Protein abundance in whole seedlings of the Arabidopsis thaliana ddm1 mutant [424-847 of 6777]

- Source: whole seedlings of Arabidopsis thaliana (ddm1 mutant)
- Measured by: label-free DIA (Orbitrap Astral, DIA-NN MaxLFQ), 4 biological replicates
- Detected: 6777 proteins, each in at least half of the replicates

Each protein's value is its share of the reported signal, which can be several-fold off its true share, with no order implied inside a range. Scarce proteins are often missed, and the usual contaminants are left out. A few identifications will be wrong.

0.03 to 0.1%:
- AAE3 (Oxalate--CoA ligase)
- ACX4 (Acyl-coenzyme A oxidase 4, peroxisomal)
- ADH2 (Alcohol dehydrogenase class-3)
- APA1 (Aspartic proteinase A1)
- At1g02475 (Polyketide cyclase/dehydrase and lipid transport superfamily protein)
- At5g13850 (Nascent polypeptide-associated complex subunit alpha-like protein 3)
- At5g28840 (GDP-mannose 3,5-epimerase)
- At5g39570 (Uncharacterized protein At5g39570)
- At5g66530 (glucose-6-phosphate 1-epimerase)
- ATP1 (Probable pterin-4-alpha-carbinolamine dehydratase, chloroplastic)
- ATPD (ATP synthase subunit delta, chloroplastic)
- atpF (ATP synthase subunit b, chloroplastic)
- BFRUCT3 (Acid beta-fructofuranosidase 3, vacuolar)
- BTR1 (Protein BTR1)
- CARA (Carbamoyl phosphate synthase small chain, chloroplastic)
- COPT5 (Copper transporter 5)
- COR47 (Dehydrin COR47)
- CPN60 (Chaperonin CPN60, mitochondrial)
- CYP18-3 (Peptidyl-prolyl cis-trans isomerase CYP18-3)
- CYP18-4 (Peptidyl-prolyl cis-trans isomerase CYP18-4)
- CYP19-1 (Peptidyl-prolyl cis-trans isomerase CYP19-1)
- DCD (Bifunctional D-cysteine desulfhydrase/1-aminocyclopropane-1-carboxylate deaminase, mitochondrial)
- ENH1 (Rubredoxin family protein)
- FLA2 (Fasciclin-like arabinogalactan protein 2)
- GLN1-1 (Glutamine synthetase cytosolic isozyme 1-1)
- GLT1 (Glutamate synthase 1 [NADH], chloroplastic)
- KAS1 (3-oxoacyl-[acyl-carrier-protein] synthase I, chloroplastic)
- LHCA1 (Chlorophyll a-b binding protein 6, chloroplastic)
- LPD2 (Dihydrolipoyl dehydrogenase 2, chloroplastic)
- MDAR1 (Monodehydroascorbate reductase 1, peroxisomal)
- MTHFR1 (Methylenetetrahydrofolate reductase (NADH) 1)
- PAB2 (Polyadenylate-binding protein 2)
- PDIL2-1 (Protein disulfide-isomerase like 2-1)
- PDX13 (Pyridoxal 5'-phosphate synthase subunit PDX1.3)
- PER44 (Peroxidase 44)
- PER69 (Peroxidase 69)
- PGLP2 (Phosphoglycolate phosphatase 2)
- PIP1-5 (Probable aquaporin PIP1-5)
- PLAT1 (PLAT domain-containing protein 1)
- PVA12 (Vesicle-associated protein 1-2)
- RPL10A (Large ribosomal subunit protein uL16z)
- rpl22 (Large ribosomal subunit protein uL22c)
- RPL22C (Large ribosomal subunit protein eL22y)
- RPL31C (Large ribosomal subunit protein eL31x)
- RPL32A (Large ribosomal subunit protein eL32z)
- RPS3C (Small ribosomal subunit protein uS3x)
- RPS5B (Small ribosomal subunit protein uS7y)
- RPS9 (Small ribosomal subunit protein uS9c)
- RRF (Ribosome-recycling factor, chloroplastic)
- SAP1 (Eukaryotic aspartyl protease family protein)
- SSU1 (3-isopropylmalate dehydratase small subunit 1)
- TL29 (Thylakoid lumenal 29 kDa protein, chloroplastic)
- TPP2 (Tripeptidyl-peptidase 2)
- TUBB6 (Tubulin beta-6 chain)

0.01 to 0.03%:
- ACCT2 (Acetyl-CoA acetyltransferase 2)
- ACLB-1 (ATP-citrate synthase beta chain protein 1)
- ACP4 (Acyl carrier protein 4, chloroplastic)
- ADG2 (Glucose-1-phosphate adenylyltransferase large subunit 1, chloroplastic)
- ADH1 (Alcohol dehydrogenase class-P)
- AER (NADPH-dependent oxidoreductase 2-alkenal reductase)
- AGT1 (Serine--glyoxylate aminotransferase)
- ALAAT1 (Alanine aminotransferase 1, mitochondrial)
- ALDH2B4 (Aldehyde dehydrogenase family 2 member B4, mitochondrial)
- ALDH2C4 (Aldehyde dehydrogenase family 2 member C4)
- ALEU (Thiol protease aleurain)
- ALS (Acetolactate synthase, chloroplastic)
- AMC4 (Metacaspase-4)
- AMY3 (Alpha-amylase 3, chloroplastic)
- APF2 (Aspartyl protease family protein 2)
- APS1 (Glucose-1-phosphate adenylyltransferase small subunit, chloroplastic)
- APS2 (ATP sulfurylase 2)
- APXS (L-ascorbate peroxidase S, chloroplastic/mitochondrial)
- ARF2-B/ARF1/ARF2-A (ADP-ribosylation factor 2-B)
- ASN2 (Asparagine synthetase [glutamine-hydrolyzing] 2)
- ASP2 (Aspartate aminotransferase, cytoplasmic isozyme 1)
- ASP5 (Aspartate aminotransferase, chloroplastic)
- At1g01080 (RNA-binding (RRM/RBD/RNP motifs) family protein)
- At1g03680 (Thioredoxin M1, chloroplastic)
- At1g06550 (3-hydroxyisobutyryl-CoA hydrolase-like protein 5)
- At1g10580 (Pre-mRNA-processing factor 17)
- At1g11820 (Glucan endo-1,3-beta-glucosidase 1)
- At1g14345 (NAD(P)-linked oxidoreductase superfamily protein)
- At1g24360 (3-oxoacyl-[acyl-carrier-protein] reductase, chloroplastic)
- At1g29350 (RNA polymerase II degradation factor-like protein (DUF1296))
- At1g56190 (Phosphoglycerate kinase 2, chloroplastic)
- At1g66430 (Probable fructokinase-6, chloroplastic)
- At1g67280 (Probable lactoylglutathione lyase, chloroplastic)
- At1g70730 (Probable phosphoglucomutase, cytoplasmic 2)
- At1g70820 (phosphoglucomutase (alpha-D-glucose-1,6-bisphosphate-dependent))
- At1g78830 (EP1-like glycoprotein 2)
- At1g78850 (EP1-like glycoprotein 3)
- At2g20760 (Clathrin light chain 1)
- At2g21530 (At2g21530)
- At2g21870 (Probable ATP synthase 24 kDa subunit, mitochondrial)
- At2g23820 (5'-deoxynucleotidase)
- At2g25970 (F17H15.1/F17H15.1)
- At2g30930 (Expressed protein)
- At2g33210 (Chaperonin CPN60-like 1, mitochondrial)
- At2g34700 (Pollen Ole e 1 allergen and extensin family protein)
- At2g34970 (Translation initiation factor eIF2B subunit epsilon)
- At2g35040 (AICARFT/IMPCHase bienzyme family protein)
- At2g35410 (Putative chloroplast RNA binding protein)
- At2g42690 (Phospholipase A1-IIdelta)
- At2g45180 (At2g45180)
- AT2S4 (2S seed storage protein 4)
- At3g02760 (Histidine--tRNA ligase, cytoplasmic)
- At3g05900 (Neurofilament protein-like protein)
- At3g08740 (Elongation factor P (EF-P) family protein)
- At3g13930 (Dihydrolipoyllysine-residue acetyltransferase component 2 of pyruvate dehydrogenase complex, mitochondrial)
- At3g26450 (Major latex protein, putative)
- At3g49470 (Nascent polypeptide-associated complex subunit alpha-like protein 2)
- At3g50370 (Uncharacterized protein)
- At3g53040 (Late embryogenesis abundant protein At3g53040)
- At3g55410 (2-oxoglutarate dehydrogenase, mitochondrial)
- At3g61260 (Uncharacterized protein At3g61260)
- AT3TE54780.B__longsense__AT3TE54780.B.2:
- AT3TE67635__longsense__AT3TE67635.2:4506
- At4g02580 (NADH dehydrogenase [ubiquinone] flavoprotein 2, mitochondrial)
- At4g05400 (At4g05400)
- At4g15545 (Uncharacterized protein At4g15545)
- At4g22670 (FAM10 family protein At4g22670)
- At4g23680 (AT4g23680/F9D16_150)
- At4g28440 (Uncharacterized protein At4g28440)
- At4g32610 (Copper ion binding protein)
- At4g34450 (Coatomer subunit gamma)
- At5g08300 (Succinate--CoA ligase [ADP-forming] subunit alpha-1, mitochondrial)
- At5g11420 (BIIDXI-like protein At5g11420)
- At5g47030 (ATP synthase subunit delta', mitochondrial)
- At5g47190 (Large ribosomal subunit protein bL19cy)
- At5g51830 (Probable fructokinase-7)
- At5g55070 (Dihydrolipoyllysine-residue succinyltransferase component of 2-oxoglutarate dehydrogenase complex 1, mitochondrial)
- At5g59250 (D-xylose-proton symporter-like 3, chloroplastic)
- At5g66420 (AT5G66420 protein)
- ATHA2-1 (F17A17.37 protein)
- ATJ3 (Chaperone protein dnaJ 3)
- atpE (ATP synthase epsilon chain, chloroplastic)
- atpI (ATP synthase subunit a, chloroplastic)
- ATS1 (Glycerol-3-phosphate acyltransferase, chloroplastic)
- ATUSP (AT3g53990)
- AVP1 (Pyrophosphate-energized vacuolar membrane proton pump 1)
- AXS2 (UDP-D-apiose/UDP-D-xylose synthase 2)
- BCA4 (Beta carbonic anhydrase 4)
- BIP1 (Heat shock 70 kDa protein BIP1)
- BPL1 (Putative RRM-containing protein)
- BXL1 (Beta-D-xylosidase 1)
- BXL4 (Beta-D-xylosidase 4)
- CAC3 (Acetyl-coenzyme A carboxylase carboxyl transferase subunit alpha, chloroplastic)
- CAD4 (Cinnamyl alcohol dehydrogenase 4)
- CAD9 (Probable cinnamyl alcohol dehydrogenase 9)
- CAM6 (Calmodulin-6)
- CAO (Signal recognition particle 43 kDa protein, chloroplastic)
- CAS1 (Cycloartenol synthase)
- CBSX3 (CBS domain-containing protein CBSX3, mitochondrial)
- CCOAOMT1 (Caffeoyl-CoA O-methyltransferase 1)
- CDC48A (Cell division control protein 48 homolog A)
- CEQORH (Chloroplast envelope quinone oxidoreductase homolog)
- CER2 (Protein ECERIFERUM 2)
- CHLD (Magnesium-chelatase subunit ChlD, chloroplastic)
- CHLM (Magnesium protoporphyrin IX methyltransferase, chloroplastic)
- CKA4 (Casein kinase II subunit alpha-4, chloroplastic)
- CLC2 (Clathrin light chain 2)
- CLPC2 (Chaperone protein ClpC2, chloroplastic)
- CLPD (Chaperone protein ClpD, chloroplastic)
- CLPP5 (ATP-dependent Clp protease proteolytic subunit 5, chloroplastic)
- CLPR3 (ATP-dependent Clp protease proteolytic subunit-related protein 3, chloroplastic)
- CLPT2 (ATP-dependent Clp protease ATP-binding subunit CLPT2, chloroplastic)
- CML27 (Probable calcium-binding protein CML27)
- CP12-1 (Calvin cycle protein CP12-1, chloroplastic)
- CP31B (RNA-binding protein CP31B, chloroplastic)
- CPFTSY (Cell division protein FtsY homolog, chloroplastic)
- CRD1 (Magnesium-protoporphyrin IX monomethyl ester [oxidative] cyclase, chloroplastic)
- CRWN1 (Protein CROWDED NUCLEI 1)
- CSD3 (Superoxide dismutase [Cu-Zn] 3)
- CURT1A (Protein CURVATURE THYLAKOID 1A, chloroplastic)
- CURT1B (Protein CURVATURE THYLAKOID 1B, chloroplastic)
- CYCLASE1 (Cyclase-like protein 1)
- CYP19-3 (Peptidyl-prolyl cis-trans isomerase CYP19-3)
- CYP38 (Peptidyl-prolyl cis-trans isomerase CYP38, chloroplastic)
- DAPF (Diaminopimelate epimerase, chloroplastic)
- DBP (Remorin)
- DHAD (Dihydroxy-acid dehydratase, chloroplastic)
- DHAR1 (Glutathione S-transferase DHAR1, mitochondrial)
- DHAR3 (Glutathione S-transferase DHAR3, chloroplastic)
- DHS2 (Phospho-2-dehydro-3-deoxyheptonate aldolase 2, chloroplastic)
- DPE2 (4-alpha-glucanotransferase DPE2)
- DTC (Mitochondrial dicarboxylate/tricarboxylate transporter DTC)
- DXS (1-deoxy-D-xylulose-5-phosphate synthase, chloroplastic)
- E1-BETA-2 (Pyruvate dehydrogenase E1 component subunit beta-3, chloroplastic)
- EMB1144 (Chorismate synthase, chloroplastic)
- EMB1241 (GrpE protein homolog)
- EMB2360 (Glutathione reductase, chloroplastic)
- EMB3003 (Dihydrolipoyllysine-residue acetyltransferase component 5 of pyruvate dehydrogenase complex, chloroplastic)
- EMB3147 (EMBRYO DEFECTIVE 3147)
- ENODL15 (Early nodulin-like protein 15)
- ENODL2 (Early nodulin-like protein 2)
- ERF1-2 (Eukaryotic peptide chain release factor subunit 1-2)
- ESM1 (GDSL esterase/lipase ESM1)
- EXPA6 (Expansin-A6)
- F22O6_120 (At3g52500)
- F26K24.7 (F26K24.7 protein)
- FER1 (Ferritin-1, chloroplastic)
- FFC (Signal recognition particle subunit SRP54, chloroplastic)
- FKBP16-4 (Peptidyl-prolyl cis-trans isomerase FKBP16-4, chloroplastic)
- FKFBP (6-phosphofructo-2-kinase/fructose-2,6-bisphosphatase)
- FLA13 (Fasciclin-like arabinogalactan protein 13)
- FLA7 (Fasciclin-like arabinogalactan protein 7)
- FLA9 (Fasciclin-like arabinogalactan protein 9)
- FNRL (F9L1.8 protein)
- FQR1 (NAD(P)H dehydrogenase (quinone) FQR1)
- FSD1 (Superoxide dismutase [Fe] 1, chloroplastic)
- FTSZ1 (Cell division protein FtsZ homolog 1, chloroplastic)
- FUM1 (Fumarate hydratase 1, mitochondrial)
- GAPC2 (Glyceraldehyde-3-phosphate dehydrogenase GAPC2, cytosolic)
- GDI2 (Guanosine nucleotide diphosphate dissociation inhibitor 2)
- GDPDL3 (Glycerophosphodiester phosphodiesterase GDPDL3)
- GDPDL4 (Glycerophosphodiester phosphodiesterase GDPDL4)
- GHS1 (Ribosomal protein S21 family protein)
- GLL22 (GDSL esterase/lipase 22)
- GLP4 (Germin-like protein subfamily 2 member 1)
- GLX1 (Lactoylglutathione lyase GLX1)
- GLYK (D-glycerate 3-kinase, chloroplastic)
- GLYR2 (Glyoxylate/succinic semialdehyde reductase 2, chloroplastic)
- GRF10 (14-3-3-like protein GF14 epsilon)
- GSTF10 (Glutathione S-transferase F10)
- GSTU19 (Glutathione S-transferase U19)
- HCF101 (Fe-S cluster assembly factor HCF101, chloroplastic)
- HDT1 (Histone deacetylase HDT1)
- HEMA1 (Glutamyl-tRNA reductase 1, chloroplastic)
- HEMB1 (Delta-aminolevulinic acid dehydratase 1, chloroplastic)
- HEME2 (Uroporphyrinogen decarboxylase 2, chloroplastic)
- HHL1 (Protein HHL1, chloroplastic)
- HIPL1 (HIPL1 protein)
- HISN8 (Histidinol dehydrogenase, chloroplastic)
- HMGB2 (High mobility group B protein 2)
- HSP70-10 (Heat shock 70 kDa protein 10, mitochondrial)
- HSP90-7 (Endoplasmin homolog)
- IIL1 (3-isopropylmalate dehydratase large subunit, chloroplastic)
- ISPG (4-hydroxy-3-methylbut-2-en-1-yl diphosphate synthase (ferredoxin), chloroplastic)
- JAL11 (Jacalin-related lectin 11)
- KTI4 (Kunitz trypsin inhibitor 4)
- LACS4 (Long chain acyl-CoA synthetase 4)
- LAP1 (Leucine aminopeptidase 1)
- LEA26 (At2g44060)
- LEC (Lectin-like protein LEC)
- LETM1 (Mitochondrial proton/calcium exchanger protein)
- LHCA2 (Photosystem I chlorophyll a/b-binding protein 2, chloroplastic)
- LTA2 (Dihydrolipoyllysine-residue acetyltransferase component 4 of pyruvate dehydrogenase complex, chloroplastic)
- LTPG1 (Non-specific lipid transfer protein GPI-anchored 1)
- LYSA2 (Diaminopimelate decarboxylase 2, chloroplastic)
- MAMYB (Transcription factor MAMYB)
- MDAR2 (Monodehydroascorbate reductase 2)
- MEE59 (AT4g37300/C7A10_60)
- MET1 (Protein MET1, chloroplastic)
- MLP28 (MLP-like protein 28)
- MLP423 (MLP-like protein 423)
- MPA1 (Puromycin-sensitive aminopeptidase)
- MPH1 (Protein MAINTENANCE OF PSII UNDER HIGH LIGHT 1)
- MPPalpha1 (Probable mitochondrial-processing peptidase subunit alpha-1, mitochondrial)
- MPPbeta (Probable mitochondrial-processing peptidase subunit beta, mitochondrial)
- MPT3 (Mitochondrial phosphate carrier protein 3, mitochondrial)
- MSD1 (Superoxide dismutase [Mn] 1, mitochondrial)
- MSRB2 (Peptide methionine sulfoxide reductase B2, chloroplastic)
- NADP-ME2 (NADP-dependent malic enzyme 2)
- NAP1;3 (Nucleosome assembly protein 1;3)
- NDPK2 (Nucleoside diphosphate kinase II, chloroplastic)
- NFYB2 (Nuclear transcription factor Y subunit B-2)
- NMT2 (Phosphoethanolamine N-methyltransferase 2)
- NRS/ER (Bifunctional dTDP-4-dehydrorhamnose 3,5-epimerase/dTDP-4-dehydrorhamnose reductase)
- NTR2 (Thioredoxin reductase 2)
- NUCL1 (Nucleolin 1)
- OBAP1A (Oil body-associated protein 1A)
- OBAP2A (Oil body-associated protein 2A)
- OEP64 (Outer envelope protein 64, chloroplastic)
- OOP (Organellar oligopeptidase A, chloroplastic/mitochondrial)
- PAA1 (Proteasome subunit alpha type-6-A)
- PAB1 (Proteasome subunit alpha type-2-A)
- PAB4 (Polyadenylate-binding protein 4)
- PAB8 (Polyadenylate-binding protein 8)
- PAD1 (Proteasome subunit alpha type-7-A)
- PAF1 (Proteasome subunit alpha type-1-A)
- PAG1 (Proteasome subunit alpha type-3)
- PAI2 (N-(5'-phosphoribosyl)anthranilate isomerase 2, chloroplastic)
- PAP1 (Probable plastid-lipid-associated protein 1, chloroplastic)
- PAP3 (Probable plastid-lipid-associated protein 3, chloroplastic)
- PAP6 (Plastid-lipid-associated protein 6, chloroplastic)
- PAT (Bifunctional aspartate aminotransferase and glutamate/aspartate-prephenate aminotransferase)
- PBA1 (Proteasome subunit beta type-6)
- PBB1 (Proteasome subunit beta type-7-A)
- PBF1 (Proteasome subunit beta type-1)
- PDH-E1 ALPHA (Pyruvate dehydrogenase E1 component subunit alpha-3, chloroplastic)
- PDIL1-2 (Protein disulfide isomerase-like 1-2)
- PER34 (Peroxidase 34)
- PER45 (Peroxidase 45)
- PER57 (Peroxidase 57)
- PGD2 (6-phosphogluconate dehydrogenase, decarboxylating 2)
- PGDH1 (D-3-phosphoglycerate dehydrogenase 1, chloroplastic)
- PGDH3 (D-3-phosphoglycerate dehydrogenase 3, chloroplastic)
- PGI1 (Glucose-6-phosphate isomerase 1, chloroplastic)
- PGIC (Glucose-6-phosphate isomerase, cytosolic)
- PHOT1 (Phototropin-1)
- PIFI (Protein POST-ILLUMINATION CHLOROPHYLL FLUORESCENCE INCREASE, chloroplastic)
- PIP1-3 (Aquaporin PIP1-3)
- PIP2-7 (Aquaporin PIP2-7)
- PKP2 (Plastidial pyruvate kinase 2)
- PLC2 (Phosphoinositide phospholipase C 2)
- PLDALPHA1 (Phospholipase D alpha 1)
- PME18 (Pectinesterase/pectinesterase inhibitor 18)
- PME3 (Pectinesterase/pectinesterase inhibitor 3)
- PNSB2 (Photosynthetic NDH subunit of subcomplex B 2, chloroplastic)
- POP2 (Gamma-aminobutyrate transaminase POP2, mitochondrial)
- PPC2 (Phosphoenolpyruvate carboxylase 2)
- PREP1 (Presequence protease 1, chloroplastic/mitochondrial)
- PRF1 (Profilin-1)
- PRP39-1 (Pre-mRNA-processing factor 39-1)
- PRXIIB (Peroxiredoxin-2B)
- PSAN (Photosystem I reaction center subunit N, chloroplastic)
- PSB33 (Rieske (2Fe-2S) domain-containing protein)
- PXM16 (Insulin-degrading enzyme-like 1, peroxisomal)
- RAD23D (Ubiquitin receptor RAD23d)
- RAF1.1 (Rubisco accumulation factor 1.1, chloroplastic)
- RANBP1A (Ran-binding protein 1 homolog a)
- RBG2 (Glycine-rich RNA-binding protein 2, mitochondrial)
- REC1 (Protein REDUCED CHLOROPLAST COVERAGE 1)
- RFNR1 (Ferredoxin--NADP reductase, root isozyme 1, chloroplastic)
- RFS6 (Probable galactinol--sucrose galactosyltransferase 6)
- RGGB (RGG repeats nuclear RNA binding protein B)
- RGP2 (UDP-arabinopyranose mutase 2)
- RH15/RH56 (DEAD-box ATP-dependent RNA helicase 15)
- RH3 (DEAD-box ATP-dependent RNA helicase 3, chloroplastic)
- RHM1 (Trifunctional UDP-glucose 4,6-dehydratase/UDP-4-keto-6-deoxy-D-glucose 3,5-epimerase/UDP-4-keto-L-rhamnose-reductase RHM1)
- RHON1 (Rho-N domain-containing protein 1, chloroplastic)
- RIBA1 (Bifunctional riboflavin biosynthesis protein RIBA 1, chloroplastic)
- RNJ (Ribonuclease J)
- ROQH (NAD(P)-binding Rossmann-fold superfamily protein)
- RPL10AA (Large ribosomal subunit protein uL1z)
- RPL10AB (Large ribosomal subunit protein uL1y)
- RPL13 (Large ribosomal subunit protein uL13c)
- RPL13AA (Large ribosomal subunit protein uL13z)
- rpl14 (Large ribosomal subunit protein uL14c)
- RPL17 (Large ribosomal subunit protein bL17c)
- RPL17A (Large ribosomal subunit protein uL22z)
- RPL18 (Large ribosomal subunit protein uL18c)
- RPL18AB (Large ribosomal subunit protein eL20y)
- rpl20 (Large ribosomal subunit protein bL20c)
- RPL22B (Large ribosomal subunit protein eL22z)
- RPL24 (Large ribosomal subunit protein uL24c)
- RPL24B (Large ribosomal subunit protein eL24y)
- RPL27B (Large ribosomal subunit protein eL27y)
- RPL28A (Large ribosomal subunit protein eL28z)
- RPL29 (Large ribosomal subunit protein uL29c)
- RPL30B (Large ribosomal subunit protein eL30y)
- RPL31 (Large ribosomal subunit protein bL31c)
- RPL34A (Large ribosomal subunit protein eL34z)
- RPL34B (Large ribosomal subunit protein eL34y)
- RPL36A (Large ribosomal subunit protein eL36z)
- RPL37AC (Large ribosomal subunit protein eL43y)
- RPL37C (Large ribosomal subunit protein eL37x)
- RPL38A (Large ribosomal subunit protein eL38z/eL38y)
- RPL7AB (Large ribosomal subunit protein eL8y)
- RPN10 (26S proteasome non-ATPase regulatory subunit 4 homolog)
- RPN11 (26S proteasome non-ATPase regulatory subunit 14 homolog)
- RPN3A (26S proteasome non-ATPase regulatory subunit 3 homolog A)
- RPS10C (Small ribosomal subunit protein eS10x)
- rps11 (Small ribosomal subunit protein uS11c)
- RPS11A (Small ribosomal subunit protein uS17z)
- RPS11C (Small ribosomal subunit protein uS17x)
- RPS13 (Small ribosomal subunit protein uS13c)
- RPS16A (Small ribosomal subunit protein uS9z)
- RPS19A (Small ribosomal subunit protein eS19z)
- RPS24A (Small ribosomal subunit protein eS24z)
- RPS25E (Small ribosomal subunit protein eS25w)
- RPS26B (Small ribosomal subunit protein eS26z)
- RPS27D (Small ribosomal subunit protein eS27w)
- RPS28A (Small ribosomal subunit protein eS28z/eS28y)
- RPS28C (Small ribosomal subunit protein eS28x)
- RPS31 (Small ribosomal subunit protein bTHXc)
- RPS3A (Small ribosomal subunit protein uS3z)
- RPS3AA (Small ribosomal subunit protein eS1z)
- RPS6 (Small ribosomal subunit protein bS6c)
- rps7-A (Small ribosomal subunit protein uS7cz/uS7cy)
- RPS7C (Small ribosomal subunit protein eS7x)
- rps8 (Small ribosomal subunit protein uS8c)
- RPT2A (26S proteasome regulatory subunit 4 homolog A)
- RPT6A (26S proteasome regulatory subunit 8 homolog A)
- RSZ21 (Serine/arginine-rich splicing factor RSZ21)
- SAP2 (Eukaryotic aspartyl protease family protein)
- SBP2 (Selenium-binding protein 2)
- SBT1.7 (Subtilisin-like protease SBT1.7)
- SCPL8 (Serine carboxypeptidase-like 8)
- SDH (Sorbitol dehydrogenase)
- SEC24C (Protein transport protein SEC24 C)
- SH3P1 (SH3 domain-containing protein 1)
- SH3P2 (SH3 domain-containing protein 2)
- SIR (Assimilatory sulfite reductase (ferredoxin), chloroplastic)
- SPDSYN1 (Spermidine synthase 1)
- SPP (Stromal processing peptidase, chloroplastic)
- SRRP1 (AT3g23700/MYM9_3)
- SS2 (Starch synthase 2, chloroplastic/amyloplastic)
- SSL12 (Protein STRICTOSIDINE SYNTHASE-LIKE 12)
- TGG3 (Putative myrosinase 3)
- THF1 (Protein THYLAKOID FORMATION 1, chloroplastic)
- TIC110 (Protein TIC110, chloroplastic)
- TIC40 (Protein TIC 40, chloroplastic)
- TIF3F1 (Eukaryotic translation initiation factor 3 subunit F)
- TIF3I1 (Eukaryotic translation initiation factor 3 subunit I)
- TIG (Trigger factor-like protein TIG, Chloroplastic)
- TRX3 (Thioredoxin H3)
- TRXM2 (Thioredoxin M2, chloroplastic)
- TS1 (Threonine synthase 1, chloroplastic)
- TUBB2/TUBB3 (Tubulin beta-2 chain)
- TUBB7 (Tubulin beta-7 chain)
- TUBB9 (Tubulin beta-9 chain)
- UBA2 (Ubiquitin-activating enzyme E1 2)
- UGGT (UDP-glucose:glycoprotein glucosyltransferase)
- UGP1 (UTP--glucose-1-phosphate uridylyltransferase 1)
- UMK3 (UMP-CMP kinase 3)
- VHA-G1 (V-type proton ATPase subunit G1)
- VIPP1 (Membrane-associated protein VIPP1, chloroplastic)
- VLN2 (Villin-2)
- VTE3 (2-methyl-6-phytyl-1,4-hydroquinone methyltransferase, chloroplastic)
- WNK1 (Serine/threonine-protein kinase WNK1)
- XYLA (Xylose isomerase)
- YchF1 (Obg-like ATPase 1)
- ZW9 (At1g58270/F19C14_8)